TPS-CIN (terpene synthase-like sequence-1,8-cineole), Arabidopsis thaliana [AT3G25820]

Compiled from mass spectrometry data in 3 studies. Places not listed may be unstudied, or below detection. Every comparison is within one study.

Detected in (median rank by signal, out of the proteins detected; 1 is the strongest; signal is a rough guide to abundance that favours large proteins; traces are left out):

• seedling: rank 4000 of 5800 (1 study)

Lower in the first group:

• proUBQ10::sfGFP-MfnG (OMY-producing) vs wild type — roots of 14-day-old Arabidopsis thaliana seedlings grown on MS Gelzan plates — 2.2x (n=3)

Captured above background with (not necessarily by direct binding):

• TurboID-ROP6 pull-down vs TurboID-YFP alone, both mock-treated — streptavidin pull-downs from 7-day-old Arabidopsis thaliana seedlings expressing TurboID-Venus-ROP6 vs streptavidin pull-downs from 7-day-old Arabidopsis thaliana seedlings expressing TurboID-YFP — quantified only in ROP6 mock (n=3)